**MGC64432 protein (sqstm1.L) in Xenopus laevis [Q6PGS1]**

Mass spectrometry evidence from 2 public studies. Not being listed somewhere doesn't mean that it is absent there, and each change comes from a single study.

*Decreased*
dexamethasone (16 h) vs not induced, in Xenopus laevis A6-MCI kidney epithelial cells (inducible Multicilin): 2.8× (n=3)
dexamethasone (24 h) vs not induced, in Xenopus laevis A6-MCI kidney epithelial cells (inducible Multicilin): 3.2× (n=3)
dexamethasone (48 h) vs not induced, in Xenopus laevis A6-MCI kidney epithelial cells (inducible Multicilin): 3.7× (n=3)

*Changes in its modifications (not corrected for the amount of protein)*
S304 phosphorylation (A0A974HSC5): Gwl depletion vs control antibody, 4 h after germinal vesicle breakdown, in progesterone-matured Xenopus laevis oocytes injected with HA-TRIM21 mRNA: 7.6× lower (n=5)